Oryza sativa Glutaredoxin-C8 (GRXC8)

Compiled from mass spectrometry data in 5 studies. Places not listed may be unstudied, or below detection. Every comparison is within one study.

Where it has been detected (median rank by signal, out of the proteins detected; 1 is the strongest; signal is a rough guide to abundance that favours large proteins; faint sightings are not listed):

• seed  rank 1400 of 6000 (1 study)
• seedling  rank 1400 of 4200 (1 study)
• anther  rank 1000 of 1700 (1 study)
• shoot  rank 1800 of 4300 (1 study)
• shoot (Oryza sativa with Rhizoctonia solani)  rank 1900 of 4300 (1 study)
• leaf  rank 4400 of 7700 (2 studies, 4100 to 4600)

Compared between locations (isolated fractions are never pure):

• Oryza sativa; seed vs leaf: 3.9× higher (n=3)